**Homo sapiens GALNT14 Polypeptide N-acetylgalactosaminyltransferase 14**

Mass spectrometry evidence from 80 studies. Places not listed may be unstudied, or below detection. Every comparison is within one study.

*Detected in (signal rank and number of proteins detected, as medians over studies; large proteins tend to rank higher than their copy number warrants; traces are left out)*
proximal tubular epithelial cells [rank 980 of 6400 (1 study)]
DAOY cells [rank 1900 of 7000 (1 study)]
HT-29 cells [rank 2300 of 9100 (3 studies, 2100 to 5500)]
OV231 cells [rank 2000 of 7200 (1 study)]
RCC4 cells [rank 2300 of 6300 (1 study)]
renal proximal tubular epithelial cells [rank 2600 of 7500 (1 study)]
kidney tubular epithelial cells [rank 3000 of 9200 (1 study)]
renal proximal tubular epithelial cells (Homo sapiens with BK polyomavirus) [rank 2800 of 7500 (1 study)]
SU.86.86 cells [rank 3300 of 7900 (1 study)]
kidney [rank 2600 of 5200 (2 studies, 2400 to 2800)]
JHOC-5 cells [rank 3200 of 6900 (2 studies, 2100 to 4400)]
A549 cells (Homo sapiens with Influenza A virus) [rank 3800 of 8800 (2 studies, 2600 to 5000)]
A549-ACE2 cells [rank 3200 of 6300 (1 study)]
Calu-3 cells [rank 3600 of 7400 (2 studies, 2900 to 4200)]
A549-ACE2 cells (Homo sapiens with Severe acute respiratory syndrome coronavirus 2) [rank 3300 of 6300 (1 study)]
OV81.2 cells [rank 3700 of 7200 (1 study)]
D283 Med cells [rank 4300 of 9600 (1 study)]
PEO1 cells [rank 3600 of 6300 (1 study)]
PSN1 cells [rank 4200 of 8900 (1 study)]
retinal pigment epithelium [rank 3800 of 7100 (1 study)]
A549 cells (Homo sapiens with Simian adenovirus Y25 with Severe acute respiratory syndrome coronavirus 2) [rank 3700 of 6400 (1 study)]
SaOS-2 cells [rank 3900 of 7000 (1 study)]
cultured cancer cells [rank 4400 of 8300 (1 study)]
MCF7 cells [rank 4200 of 7700 (2 studies, 4200 to 4300)]
Calu-3 cells (Homo sapiens with Severe acute respiratory syndrome coronavirus 2) [rank 4200 of 7400 (3 studies, 3500 to 4300)]
A375 cells [rank 4100 of 7000 (2 studies, 3500 to 4700)]
A549 cells [rank 4400 of 7900 (9 studies, middle half 3500 to 5200)]
LS180 cells [rank 5300 of 11000 (1 study)]
NB1 cells [rank 4600 of 8300 (2 studies)]
HT-1080 cells [rank 4700 of 8500 (2 studies, 4600 to 4900)]
N/TERT-1 keratinocytes [rank 4300 of 6900 (1 study)]
HUVEC-CS cells [rank 4000 of 5900 (1 study)]
TEX cells [rank 4300 of 6800 (1 study)]
COR-L24 cells [rank 4800 of 8500 (1 study)]
HL-60 cells [rank 4000 of 5700 (1 study)]
kidney tubulointerstitium [rank 4400 of 6800 (1 study)]
Flp-In T-REx 293 cells [rank 4800 of 8300 (1 study)]
NALM-6 cells [rank 4800 of 8100 (1 study)]
SK-N-BE(2) cells [rank 4200 of 6000 (1 study)]
HMy2.C1R cells [rank 4900 of 7700 (1 study)]
HMC3 cells [rank 5000 of 8100 (2 studies, 4500 to 5500)]
Caco-2 cells (Homo sapiens with Severe acute respiratory syndrome coronavirus 2) [rank 4800 of 7400 (1 study)]
Caco-2 cells [rank 4800 of 7400 (1 study)]
OVCAR-3 cells [rank 5200 of 8700 (2 studies, 4000 to 6400)]
HEK293 cells [rank 5400 of 8900 (4 studies, 5000 to 7600)]
MEG-01 cells [rank 5000 of 7400 (1 study)]
mammary xenograft tumor (Homo sapiens with Mus musculus) [rank 5300 of 8100 (1 study)]
BT-549 cells [rank 5100 of 7500 (1 study)]
KCNR cells [rank 5500 of 8700 (1 study)]
KYSE-270 cells [rank 5400 of 8300 (1 study)]
TT cells [rank 5400 of 8100 (1 study)]
NCI-H929 cells [rank 5700 of 8500 (1 study)]
T-REx-293 cells [rank 6100 of 8900 (1 study)]

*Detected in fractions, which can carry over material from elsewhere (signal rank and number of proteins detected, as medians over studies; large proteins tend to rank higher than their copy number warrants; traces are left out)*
A549 cells, early endosomes (Homo sapiens with Influenza A virus) [rank 1300 of 7400 (1 study)]
SK-N-BE(2)-C cells, plasma membrane [rank 1100 of 4900 (1 study)]

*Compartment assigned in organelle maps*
Golgi apparatus [U2OS cells]
endoplasmic reticulum lumen (UniProt gives Golgi) [HEK293 cells]
golgi apparatus [Flp-In 293 cells]

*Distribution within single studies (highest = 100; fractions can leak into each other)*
kidney cancer cell lines 100, upper aerodigestive tract cancer cell lines 49, pancreas cancer cell lines 26, pleura cancer cell lines 20, down to biliary tract cancer cell lines 7
LCC2 cells 100, HCC70 cells 50, HCC1954 cells 46, HCC1187 cells 39, down to MCF7 cells 21
MDA-MB-453 cells 100, HCC2157 cells 75, SUM185PE cells 49, MDA-MB-468 cells 44, down to MDA-MB-231 cells 31
HT-29 cells 100, induced pluripotent stem cells 15, RKO cells 5
SUP-B15 cells 100, ALL-PO cells 93, MHH-CALL-3 cells 79, RCH-ACV cells 63, down to COG-LL-332h cells 10
SU.86.86 cells 100, COR-L24 cells 47, TT cells 27, KYSE-270 cells 24
fractions of HEK293T cells: REEP5-positive ER membrane vesicles 100, microsomes 23, whole 10

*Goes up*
human A549 lung adenocarcinoma cells pre-treated with interferon alpha | RTCB knockout vs non-targeting control, both pre-treated with interferon alpha | quantified only in RTCB KO (n=4)
human HT29 colorectal cancer cells | PHD2 and GSTP1 double knockout vs control | 1.7x (n=3)
day-12 induced neurons derived from human H9 embryonic stem cells | FAM134A/C double knockout vs wild type | 1.3x (n=3)
day-12 induced neurons derived from human H9 embryonic stem cells | FAM134A/B/C, TEX264 and CCPG1 quintuple knockout vs wild type | 1.4x (n=3)
human MCF7 breast cancer cells | tamoxifen-resistant (TAMR) vs parental, both serum-starved and unstimulated | 1.8x (n=3)
human MCF7 breast cancer cells | tamoxifen-resistant (TAMR) cells with 4-hydroxytamoxifen vs parental cells in normal medium | 2x (n=3)
human PSN1 pancreatic cancer cells | JNJ-64619178 plus indisulam (96 h) vs DMSO | 1.8x (n=8)
human SU-DHL-6 diffuse large B cell lymphoma cells | EZH2 inhibitor vs DMSO | 1.6x (n=4)
human SU-DHL-6 diffuse large B cell lymphoma cells | DOT1L inhibitor plus EZH2 inhibitor vs DMSO | 1.6x (n=4)
human U-2 OS osteosarcoma cells | CPSF6 knockdown vs non-silencing control, both at 37 °C | 4x (n=4)
human U-2 OS osteosarcoma cells | CPSF6 knockdown vs non-silencing control, both at 39 °C | quantified only in CPSF6 KD 39 °C (n=4)

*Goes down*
BRAF-inhibitor-resistant human A375R melanoma cells selected with PLX4032 vs human A375 melanoma cells | BRAF-inhibitor-resistant A375R vs parental A375, both DMSO-treated | quantified only in A375 DMSO (n=4)
human Calu-3 cells | SARS-CoV-2 infection (24 h) vs mock | 1.4x (n=3)
chronically BRAF-inhibitor adapted human K029A melanoma cells | pitavastatin (24 h) vs DMSO, in LacZ-expressing cells | 1.4x (n=3)
membrane proteins from human lung adenocarcinoma cell lines | CL1-5 cell line vs CL1-0 cell line | quantified only in CL1-0 (n=3)
human SK-HEP-1 hepatocellular carcinoma cells | 3D culture vs 2D culture | 1.7x (n=4)
human SK-N-BE2 neuroblastoma cells | VZV infection (30 h) vs uninfected | 1.5x (n=4)

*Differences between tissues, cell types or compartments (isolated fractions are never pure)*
Homo sapiens A549 cells | late vs early endosomes, infected without amphotericin B | 3.1x lower (n=3)
Homo sapiens | HT-29 cells vs iPSCs | 6.8x higher (n=3)